== Protein content of human MCF-7 breast cancer cells [1-382 of 1910] ==

MCF-7 is a widely used oestrogen-receptor-positive human breast adenocarcinoma cell line with a luminal epithelial, weakly invasive phenotype. Here the untreated parental cells were grown in standard serum-containing medium, lysed whole and profiled by label-free data-independent mass spectrometry. They serve as the epithelial baseline in a study of an IL-1β-driven epithelial-mesenchymal transition and its reversal by cannabidiol.

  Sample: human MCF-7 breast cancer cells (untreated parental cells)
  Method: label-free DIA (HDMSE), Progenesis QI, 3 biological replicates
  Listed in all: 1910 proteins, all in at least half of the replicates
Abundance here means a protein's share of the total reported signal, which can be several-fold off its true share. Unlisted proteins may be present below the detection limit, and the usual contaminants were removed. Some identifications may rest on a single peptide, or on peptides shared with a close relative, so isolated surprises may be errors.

Keratin, type II cytoskeletal 8 (KRT8): 14000 ppm; Keratin, type I cytoskeletal 18 (KRT18): 11000 ppm; Alpha-enolase (ENO1): 10000 ppm; Heat shock cognate 71 kDa protein (HSPA8): 9800 ppm; Keratin, type I cytoskeletal 19 (KRT19): 9700 ppm; Heat shock protein HSP 90-beta (HSP90AB1): 9200 ppm; Actin, cytoplasmic 1 (ACTB): 8600 ppm; Heat shock protein HSP 90-alpha (HSP90AA1): 8300 ppm; Pyruvate kinase PKM (PKM): 8200 ppm; Actin, cytoplasmic 2 (ACTG1): 8000 ppm; 60 kDa heat shock protein, mitochondrial (HSPD1): 7500 ppm; Glyceraldehyde-3-phosphate dehydrogenase (GAPDH): 6800 ppm; Fructose-bisphosphate aldolase A (ALDOA): 6700 ppm; Filamin-A (FLNA): 6400 ppm; Elongation factor 2 (EEF2): 6200 ppm; Elongation factor 1-alpha 1 (EEF1A1): 5900 ppm; Phosphoglycerate kinase 1 (PGK1): 5700 ppm; L-lactate dehydrogenase A chain (LDHA): 5600 ppm; Clathrin heavy chain 1 (CLTC): 5400 ppm; Endoplasmic reticulum chaperone BiP (HSPA5): 5300 ppm; Tubulin beta chain (TUBB): 5100 ppm; Tubulin alpha-1B chain (TUBA1B): 5000 ppm; Glucose-6-phosphate isomerase (GPI): 5000 ppm; Tubulin beta-4B chain (TUBB4B): 5000 ppm; Nucleophosmin (NPM1): 4800 ppm; Tubulin alpha-1A chain (TUBA1A): 4800 ppm; 14-3-3 protein zeta/delta (YWHAZ): 4700 ppm.
Tubulin alpha chain (TUBA1C): 4700 ppm; Glucose-6-phosphate 1-dehydrogenase (G6PD): 4700 ppm; Nucleolin (NCL): 4600 ppm; Alpha-actinin-4 (ACTN4): 4400 ppm; Endoplasmin (HSP90B1): 3900 ppm; Annexin A2 (ANXA2): 3800 ppm; Tubulin beta-4A chain (TUBB4A): 3800 ppm; ATP synthase F(1) complex subunit alpha, mitochondrial (ATP5F1A): 3700 ppm; ATP synthase F(1) complex subunit beta, mitochondrial (ATP5F1B): 3600 ppm; Stress-70 protein, mitochondrial (HSPA9): 3600 ppm; Peroxiredoxin-1 (PRDX1): 3500 ppm; Tubulin beta-2A chain (TUBB2A): 3500 ppm; Tubulin beta-2B chain (TUBB2B): 3500 ppm; Triosephosphate isomerase (TPI1): 3500 ppm; Tubulin beta-3 chain (TUBB3): 3400 ppm; Filamin-B (FLNB): 3400 ppm; Cofilin-1 (CFL1): 3300 ppm; Tubulin beta-3 chain (A0A0B4J269): 3200 ppm; Tubulin alpha-3E chain (TUBA3E): 3200 ppm; Transketolase (TKT): 3100 ppm; Elongation factor 1-gamma (EEF1G): 3100 ppm; Profilin-1 (PFN1): 3100 ppm; Elongation factor 1-alpha 2 (EEF1A2): 3100 ppm; Protein disulfide-isomerase A4 (PDIA4): 3000 ppm; Peptidyl-prolyl cis-trans isomerase A (PPIA): 3000 ppm; Heat shock protein beta-1 (HSPB1): 3000 ppm; 14-3-3 protein epsilon (YWHAE): 2900 ppm.
Isocitrate dehydrogenase [NADP], mitochondrial (IDH2): 2800 ppm; Heat shock 70 kDa protein 1A (HSPA1A): 2800 ppm; Nucleoside diphosphate kinase B (NME2): 2700 ppm; Heat shock 70 kDa protein 1B (HSPA1B): 2700 ppm; Peptidyl-prolyl cis-trans isomerase B (PPIB): 2700 ppm; Alpha-actinin-1 (ACTN1): 2600 ppm; Beta-actin-like protein 2 (ACTBL2): 2600 ppm; Putative annexin A2-like protein (ANXA2P2): 2600 ppm; Peptidyl-prolyl cis-trans isomerase FKBP4 (FKBP4): 2500 ppm; Protein disulfide-isomerase (P4HB): 2400 ppm; 14-3-3 protein theta (YWHAQ): 2400 ppm; Nucleoside diphosphate kinase A (NME1): 2400 ppm; 14-3-3 protein beta/alpha (YWHAB): 2300 ppm; Heat shock-related 70 kDa protein 2 (HSPA2): 2300 ppm; Transferrin receptor protein 1 (TFRC): 2200 ppm; Tubulin alpha-4A chain (TUBA4A): 2200 ppm; Eukaryotic initiation factor 4A-I (EIF4A1): 2200 ppm; Calnexin (CANX): 2100 ppm; Leucine rich pentatricopeptide repeat containing (LRPPRC): 2100 ppm; Protein disulfide-isomerase A3 (PDIA3): 2100 ppm; Peroxiredoxin-2 (PRDX2): 2100 ppm; Fatty acid synthase (FASN): 2100 ppm; T-complex protein 1 subunit beta (CCT2): 2100 ppm; Polyubiquitin-B (UBB): 2100 ppm; Fructose-bisphosphate aldolase C (ALDOC): 2000 ppm; Calreticulin (CALR): 2000 ppm; Ras GTPase-activating-like protein IQGAP1 (IQGAP1): 2000 ppm.
Cathepsin D (CTSD): 1900 ppm; Cathepsin D (A0A1B0GU92): 1900 ppm; Putative heat shock protein HSP 90-beta 4 (HSP90AB4P): 1800 ppm; Ubiquitin-40S ribosomal protein S27a (RPS27A): 1800 ppm; UBC protein (UBC): 1800 ppm; Puromycin-sensitive aminopeptidase (NPEPPS): 1800 ppm; High mobility group protein B1 (HMGB1): 1800 ppm; Tubulin beta-6 chain (TUBB6): 1800 ppm; ADP-ribosylation factor 3 (ARF3): 1800 ppm; ADP-ribosylation factor (ARF1): 1800 ppm; Phosphoglycerate mutase 1 (PGAM1): 1800 ppm; Cullin-associated NEDD8-dissociated protein 1 (CAND1): 1800 ppm; Heterogeneous nuclear ribonucleoprotein U (HNRNPU): 1800 ppm; Anterior gradient protein 2 homolog (AGR2): 1800 ppm; Heterogeneous nuclear ribonucleoprotein A1 (HNRNPA1): 1800 ppm; Tubulin alpha-8 chain (TUBA8): 1700 ppm; 14-3-3 protein gamma (YWHAG): 1700 ppm; Heterogeneous nuclear ribonucleoprotein H (HNRNPH1): 1700 ppm; UDP-glucose 6-dehydrogenase (UGDH): 1700 ppm; Heat shock 70 kDa protein 1-like (HSPA1L): 1700 ppm; Clathrin heavy chain 2 (CLTCL1): 1700 ppm; Heterogeneous nuclear ribonucleoprotein A1-like 3 (HNRNPA1L3): 1700 ppm; Protein disulfide-isomerase A6 (PDIA6): 1700 ppm; POTE ankyrin domain family member E (POTEE): 1600 ppm; POTE ankyrin domain family member F (POTEF): 1600 ppm; 14-3-3 protein eta (YWHAH): 1600 ppm; 14-3-3 protein sigma (SFN): 1600 ppm.
Ras-related protein Rab-1A (RAB1A): 1600 ppm; Heterogeneous nuclear ribonucleoprotein A1-like 2 (HNRNPA1L2): 1600 ppm; Ras-related protein Rab-1B (RAB1B): 1500 ppm; Heat shock protein 75 kDa, mitochondrial (TRAP1): 1500 ppm; Cathepsin D (H7C469): 1500 ppm; ADP/ATP translocase 2 (SLC25A5): 1500 ppm; Heat shock 70 kDa protein 6 (HSPA6): 1500 ppm; Cellular retinoic acid-binding protein 2 (CRABP2): 1500 ppm; Beta-enolase (ENO3): 1500 ppm; Putative heat shock protein HSP 90-beta 2 (HSP90AB2P): 1400 ppm; Heterogeneous nuclear ribonucleoprotein K (HNRNPK): 1400 ppm; Putative Ras-related protein Rab-1C (RAB1C): 1400 ppm; Large ribosomal subunit protein uL30 (RPL7): 1400 ppm; ADP-ribosylation factor 1 (F5H423): 1400 ppm; Ubiquitin-like modifier-activating enzyme 1 (UBA1): 1400 ppm; Small ribosomal subunit protein uS4 (RPS9): 1400 ppm; Malate dehydrogenase, mitochondrial (MDH2): 1400 ppm; Cytoplasmic dynein 1 heavy chain 1 (DYNC1H1): 1400 ppm; Heat shock protein 105 kDa (HSPH1): 1400 ppm; X-ray repair cross-complementing protein 6 (XRCC6): 1400 ppm; Proteasome activator complex subunit 1 (PSME1): 1300 ppm; T-complex protein 1 subunit theta (CCT8): 1300 ppm; Rab GDP dissociation inhibitor beta (GDI2): 1300 ppm; C-1-tetrahydrofolate synthase, cytoplasmic (MTHFD1): 1300 ppm; Polyadenylate-binding protein (PABPC1): 1300 ppm; Tubulin beta-8 chain (TUBB8): 1300 ppm; Small ribosomal subunit protein uS3 (RPS3): 1300 ppm.
Heterogeneous nuclear ribonucleoproteins A2/B1 (HNRNPA2B1): 1300 ppm; Peroxiredoxin-6 (PRDX6): 1300 ppm; Small ribosomal subunit protein eS1 (RPS3A): 1300 ppm; ADP/ATP translocase 3 (SLC25A6): 1300 ppm; Large ribosomal subunit protein uL10 (RPLP0): 1200 ppm; Polypyrimidine tract-binding protein 1 (PTBP1): 1200 ppm; Large ribosomal subunit protein P2 (RPLP2): 1200 ppm; Ezrin (EZR): 1200 ppm; Damage-control phosphatase ARMT1 (ARMT1): 1200 ppm; High mobility group protein B1-like 1 (HMGB1P1): 1200 ppm; DNA-dependent protein kinase catalytic subunit (PRKDC): 1200 ppm; Histone H1.4 (H1-4): 1200 ppm; Transitional endoplasmic reticulum ATPase (VCP): 1200 ppm; Heterogeneous nuclear ribonucleoprotein M (HNRNPM): 1200 ppm; Elongation factor 1-beta (EEF1B2): 1200 ppm; Small ribosomal subunit protein eS4, X isoform (RPS4X): 1200 ppm; Prelamin-A/C (LMNA): 1200 ppm; Histone H1.2 (H1-2): 1200 ppm; Lupus La protein (SSB): 1200 ppm; Tropomyosin alpha-1 chain (TPM1): 1200 ppm; Transcription intermediary factor 1-beta (TRIM28): 1200 ppm; Cofilin-2 (CFL2): 1100 ppm; Small ribosomal subunit protein eS8 (RPS8): 1100 ppm; ATP-dependent 6-phosphofructokinase (PFKP): 1100 ppm; Putative heat shock protein HSP 90-alpha A5 (HSP90AA5P): 1100 ppm; X-ray repair cross-complementing protein 5 (XRCC5): 1100 ppm; 10 kDa heat shock protein, mitochondrial (HSPE1): 1100 ppm.
Small ribosomal subunit protein uS13 (RPS18): 1100 ppm; Heat shock protein HSP 90-alpha A2 (HSP90AA2P): 1100 ppm; Poly(rC)-binding protein 1 (PCBP1): 1100 ppm; Plectin (PLEC): 1100 ppm; Probable phosphoglycerate mutase 4 (PGAM4): 1100 ppm; ADP-ribosylation factor 4 (ARF4): 1100 ppm; Eukaryotic translation initiation factor 5A-1 (EIF5A): 1100 ppm; GTP-binding nuclear protein Ran (RAN): 1100 ppm; Ribosomal protein L18 (RPL18): 1100 ppm; Large ribosomal subunit protein eL8 (RPL7A): 1000 ppm; T-complex protein 1 subunit delta (CCT4): 1000 ppm; Probable ATP-dependent RNA helicase DDX5 (DDX5): 1000 ppm; Putative nucleoside diphosphate kinase (NME2P1): 1000 ppm; Trifunctional enzyme subunit alpha, mitochondrial (HADHA): 1000 ppm; Adenosylhomocysteinase (AHCY): 1000 ppm; ATP-dependent RNA helicase (EIF4A2): 1000 ppm; Alanine--tRNA ligase (AARS1): 1000 ppm; T-complex protein 1 subunit epsilon (CCT5): 1000 ppm; Synaptotagmin binding cytoplasmic RNA interacting protein (SYNCRIP): 1000 ppm; Neutral alpha-glucosidase AB (GANAB): 1000 ppm; Heterogeneous nuclear ribonucleoprotein F (HNRNPF): 1000 ppm; Large ribosomal subunit protein uL4 (RPL4): 1000 ppm; RNA helicase (DDX17): 1000 ppm; Putative heat shock protein HSP 90-alpha A4 (HSP90AA4P): 1000 ppm; Microtubule actin crosslinking factor 1 (MACF1): 1000 ppm; Myoferlin (MYOF): 1000 ppm; Gamma-enolase (ENO2): 1000 ppm.
Inorganic pyrophosphatase (PPA1): 1000 ppm; Dipeptidyl peptidase 3 (DPP3): 980 ppm; Phosphoglycerate mutase 2 (PGAM2): 980 ppm; ADP-ribosylation factor 5 (ARF5): 970 ppm; Small ribosomal subunit protein uS15 (RPS13): 970 ppm; Glutathione S-transferase Mu 3 (GSTM3): 970 ppm; Elongation factor Tu, mitochondrial (TUFM): 960 ppm; Very long-chain specific acyl-CoA dehydrogenase, mitochondrial (ACADVL): 950 ppm; Serine hydroxymethyltransferase, mitochondrial (SHMT2): 950 ppm; Ras-related protein Rab-10 (RAB10): 940 ppm; Prohibitin-2 (PHB2): 940 ppm; Heterogeneous nuclear ribonucleoprotein H2 (HNRNPH2): 940 ppm; Radixin (RDX): 940 ppm; Proliferation-associated protein 2G4 (PA2G4): 940 ppm; T-complex protein 1 subunit zeta (CCT6A): 930 ppm; Tropomyosin alpha-3 chain (TPM3): 930 ppm; Exportin-2 (CSE1L): 930 ppm; 6-phosphogluconate dehydrogenase, decarboxylating (PGD): 930 ppm; Translationally-controlled tumor protein (TPT1): 920 ppm; Malate dehydrogenase, cytoplasmic (MDH1): 920 ppm; ATP-dependent 6-phosphofructokinase, liver type (PFKL): 920 ppm; Annexin A6 (ANXA6): 920 ppm; Small ribosomal subunit protein uS8 (RPS15A): 920 ppm; Large ribosomal subunit protein eL6 (RPL6): 910 ppm; Histone H2B type 1-K (H2BC12): 910 ppm; Small ribosomal subunit protein eS19 (RPS19): 910 ppm; Large ribosomal subunit protein eL13 (RPL13): 910 ppm.
Heterogeneous nuclear ribonucleoprotein A3 (HNRNPA3): 910 ppm; Glutamate dehydrogenase 1, mitochondrial (GLUD1): 910 ppm; Poly(rC) binding protein 2 (PCBP2): 910 ppm; Ras-related protein Rab-8A (RAB8A): 900 ppm; Small ribosomal subunit protein RACK1 (RACK1): 890 ppm; Elongation factor 1-delta (EEF1D): 880 ppm; Lysine--tRNA ligase (KARS1): 870 ppm; Heat shock 70 kDa protein 4 (HSPA4): 860 ppm; Putative beta-actin-like protein 3 (POTEKP): 860 ppm; Nascent polypeptide associated complex subunit alpha (NACA): 860 ppm; Transaldolase (TALDO1): 860 ppm; Bifunctional purine biosynthesis protein ATIC (ATIC): 850 ppm; Ras-related protein Rab-7a (RAB7A): 850 ppm; Dolichyl-diphosphooligosaccharide--protein glycosyltransferase subunit 1 (RPN1): 850 ppm; Putative ribosomal protein uL10-like (RPLP0P6): 840 ppm; Ras-related protein Rab-8B (RAB8B): 840 ppm; Phosphatidylethanolamine-binding protein 1 (PEBP1): 830 ppm; Phosphoglycerate kinase 2 (PGK2): 830 ppm; Galectin-3 (LGALS3): 830 ppm; ATP-dependent RNA helicase A (DHX9): 830 ppm; Rab GDP dissociation inhibitor alpha (GDI1): 820 ppm; Pyruvate kinase PKLR (PKLR): 810 ppm; Glyceraldehyde-3-phosphate dehydrogenase, testis-specific (GAPDHS): 810 ppm; Na(+)/H(+) exchange regulatory cofactor NHE-RF1 (NHERF1): 810 ppm; Small ribosomal subunit protein uS2 (RPSA): 800 ppm; thioredoxin-dependent peroxiredoxin (PRDX4): 800 ppm; Membrane-associated progesterone receptor component 1 (PGRMC1): 800 ppm, seen in 2 of 3.
Activated RNA polymerase II transcriptional coactivator p15 (SUB1): 800 ppm; Hypoxia up-regulated protein 1 (HYOU1): 790 ppm; Ryanodine receptor 3 (RYR3): 790 ppm; Non-selective voltage-gated ion channel VDAC2 (VDAC2): 790 ppm; D-3-phosphoglycerate dehydrogenase (PHGDH): 790 ppm; Tropomyosin 4 (TPM4): 780 ppm; Serpin H1 (SERPINH1): 780 ppm; Prohibitin 1 (PHB1): 770 ppm; Desmoplakin (DSP): 770 ppm; Bifunctional 3'-phosphoadenosine 5'-phosphosulfate synthase 2 (PAPSS2): 770 ppm; Ribosomal protein L23a (RPL23A): 770 ppm; RAB35_ member RAS oncogene family (RAB35): 770 ppm; Ras-related protein Rab-15 (RAB15): 770 ppm; Small ribosomal subunit protein uS2B (RPSA2): 760 ppm; Prohibitin (PHB): 760 ppm; Nucleosome assembly protein 1 like 1 (NAP1L1): 760 ppm; Dystonin (DST): 760 ppm; Large ribosomal subunit protein uL3 (RPL3): 760 ppm; Peptidyl-prolyl cis-trans isomerase A-like 4A (PPIAL4A): 760 ppm; Stress-induced-phosphoprotein 1 (STIP1): 750 ppm; Histone H2B type 2-F (H2BC18): 750 ppm; Histone H2B type 1-L (H2BC13): 750 ppm; Histone H2B (H2BC15): 750 ppm; AP-1 complex subunit beta-1 (AP1B1): 750 ppm; Small ribosomal subunit protein eS25 (RPS25): 740 ppm; Tubulin beta 8B (TUBB8B): 740 ppm; Annexin A5 (ANXA5): 740 ppm.
Small ribosomal subunit protein eS6 (RPS6): 740 ppm; ATP synthase F(1) complex subunit gamma, mitochondrial (ATP5F1C): 740 ppm; Lamin-B1 (LMNB1): 740 ppm; Protein SETSIP (SETSIP): 730 ppm; Complement component 1 Q subcomponent-binding protein, mitochondrial (C1QBP): 720 ppm; SET nuclear proto-oncogene (SET): 720 ppm; Alpha-actinin-2 (ACTN2): 710 ppm; Centromere-associated protein E (CENPE): 700 ppm; Anterior gradient 3_ protein disulphide isomerase family member (AGR3): 700 ppm; Large ribosomal subunit protein uL18 (RPL5): 700 ppm; Hexokinase-1 (HK1): 690 ppm; Large ribosomal subunit protein uL24 (RPL26): 680 ppm; POTE ankyrin domain family member J (POTEJ): 680 ppm; Large ribosomal subunit protein eL15 (RPL15): 680 ppm; Golgin subfamily B member 1 (GOLGB1): 680 ppm; Tubulin beta-1 chain (TUBB1): 680 ppm; NAD(P)H dehydrogenase [quinone] 1 (NQO1): 670 ppm; Calpain-1 catalytic subunit (CAPN1): 670 ppm; Non-selective voltage-gated ion channel VDAC1 (VDAC1): 670 ppm; Thioredoxin-dependent peroxide reductase, mitochondrial (PRDX3): 670 ppm; ADP/ATP translocase 1 (SLC25A4): 670 ppm; Large ribosomal subunit protein uL24 (RPL26L1): 670 ppm; Large ribosomal subunit protein uL24 (J3QQQ9): 670 ppm; DNA replication licensing factor MCM6 (MCM6): 660 ppm; Src substrate cortactin (CTTN): 660 ppm; Large ribosomal subunit protein eL14 (RPL14): 660 ppm; T-complex protein 1 subunit alpha (TCP1): 660 ppm.
Exportin-1 (XPO1): 660 ppm; Acetyl-CoA acetyltransferase, mitochondrial (ACAT1): 660 ppm; Bifunctional glutamate/proline--tRNA ligase (EPRS1): 650 ppm; Proteasome 26S subunit_ ATPase 3 (PSMC3): 650 ppm; T-complex protein 1 subunit eta (CCT7): 650 ppm; ATP-binding cassette sub-family A member 13 (ABCA13): 650 ppm; POTE ankyrin domain family member I (POTEI): 650 ppm; Fructose-bisphosphate aldolase (ALDOB): 650 ppm; Ras-related protein Rab-6A (RAB6A): 650 ppm; L-lactate dehydrogenase (LDHC): 640 ppm; Myosin-4 (MYH4): 640 ppm, seen in 2 of 3; Stalled ribosome sensor GCN1 (GCN1): 640 ppm; Histone H2B type 2-E (H2BC21): 640 ppm; Histone H2B type 1-J (H2BC11): 640 ppm; Histone H2B type 3-B (H2BC26): 640 ppm; Dynein axonemal heavy chain 10 (DNAH10): 640 ppm; Small ribosomal subunit protein eS24 (RPS24): 630 ppm; T-complex protein 1 subunit gamma (CCT3): 630 ppm; Adenylyl cyclase-associated protein 1 (CAP1): 630 ppm; Solute carrier family 25 member 3 (SLC25A3): 630 ppm; Citrate synthase (CS): 630 ppm; Small ribosomal subunit protein uS5 (RPS2): 620 ppm; Ribosomal protein L24 (RPL24): 620 ppm; Serine/threonine-protein kinase SMG1 (SMG1): 620 ppm; Large ribosomal subunit protein uL6 (RPL9): 620 ppm; Proteasome subunit alpha type-7 (PSMA7): 620 ppm; Large ribosomal subunit protein uL1 (RPL10A): 620 ppm.
FERM domain-containing protein 7 (FRMD7): 620 ppm, seen in 2 of 3; Cytochrome c oxidase subunit 4 isoform 1, mitochondrial (COX4I1): 610 ppm; Histone H1.5 (H1-5): 610 ppm; Splicing factor, proline- and glutamine-rich (SFPQ): 610 ppm; Glucosidase 2 subunit beta (PRKCSH): 600 ppm; Non-POU domain containing octamer binding (NONO): 600 ppm; Large ribosomal subunit protein uL11 (RPL12): 600 ppm; Puromycin-sensitive aminopeptidase-like protein (NPEPPSL1): 600 ppm; 26S proteasome non-ATPase regulatory subunit 2 (PSMD2): 590 ppm; Single-stranded DNA-binding protein, mitochondrial (SSBP1): 590 ppm; Tripartite motif containing 33 (TRIM33): 590 ppm, seen in 2 of 3; Hemicentin-2 (HMCN2): 590 ppm, seen in 2 of 3; Heterogeneous nuclear ribonucleoprotein C (HNRNPC): 590 ppm; Centrosomal protein of 135 kDa (CEP135): 590 ppm; Eukaryotic translation initiation factor 5A (EIF5A2): 580 ppm; Poly [ADP-ribose] polymerase 1 (PARP1): 580 ppm; Amino acid transporter heavy chain SLC3A2 (SLC3A2): 570 ppm; Large ribosomal subunit protein uL14 (RPL23): 570 ppm; Peroxiredoxin-5, mitochondrial (PRDX5): 570 ppm; Gelsolin (GSN): 570 ppm; Eukaryotic translation initiation factor 3 subunit A (EIF3A): 570 ppm; Small ribosomal subunit protein uS10 (RPS20): 570 ppm; 28 kDa heat- and acid-stable phosphoprotein (PDAP1): 570 ppm; E3 ubiquitin-protein ligase (HECTD1): 560 ppm; Eukaryotic translation initiation factor 5A-1-like (EIF5AL1): 560 ppm; Heparin binding growth factor (HDGF): 560 ppm; Glutathione reductase, mitochondrial (GSR): 560 ppm.
Glutamate dehydrogenase 2, mitochondrial (GLUD2): 560 ppm; Activator of 90 kDa heat shock protein ATPase homolog 1 (AHSA1): 560 ppm; Centromere protein F (CENPF): 560 ppm; L-lactate dehydrogenase A-like 6A (LDHAL6A): 550 ppm; Spliceosome RNA helicase DDX39B (DDX39B): 550 ppm; Moesin (MSN): 550 ppm; Small ribosomal subunit protein uS9 (RPS16): 550 ppm; Large ribosomal subunit protein eL22 (RPL22): 550 ppm; Ras-related protein Rab-14 (RAB14): 550 ppm; C2 domain-containing protein 3 (C2CD3): 550 ppm; Trifunctional enzyme subunit beta_ mitochondrial (HADHB): 540 ppm; Polyadenylate-binding protein (PABPC4): 540 ppm; Small ribosomal subunit protein eS7 (RPS7): 540 ppm; Adipocyte plasma membrane-associated protein (APMAP): 540 ppm; Collagen alpha-3(VI) chain (COL6A3): 540 ppm; Large ribosomal subunit protein eL27 (RPL27): 540 ppm; Vigilin (HDLBP): 530 ppm; Ankyrin-2 (ANK2): 530 ppm, seen in 2 of 3; Tubulin alpha chain-like 3 (TUBAL3): 530 ppm; Splicing factor 3B subunit 3 (SF3B3): 530 ppm; Coatomer subunit alpha (COPA): 530 ppm; Proteasome subunit beta type-1 (PSMB1): 530 ppm; Golgi-specific brefeldin A-resistance guanine nucleotide exchange factor 1 (GBF1): 530 ppm; Putative endoplasmin-like protein (HSP90B2P): 530 ppm; Xin actin-binding repeat-containing protein 2 (XIRP2): 530 ppm, seen in 2 of 3; Ras-related protein Rab-2A (RAB2A): 530 ppm; L-lactate dehydrogenase (LDHB): 530 ppm.
L-lactate dehydrogenase (A0A3B3IS95): 530 ppm; Histone H2A type 1-B/E (H2AC4): 520 ppm; Kalirin (KALRN): 520 ppm; Ras-related protein Rab-6B (RAB6B): 520 ppm.

Keratins 8, 18 and 19, the simple-epithelium keratins typical of luminal breast cells, lead the list. Glycolytic enzymes (ENO1, PKM, GAPDH, ALDOA, PGK1, LDHA), cytosolic and mitochondrial chaperones, actin, tubulins and translation elongation factors make up most of the rest. Some closely related isoforms, such as tubulin and actin paralogs, share peptides, so their individual values are uncertain.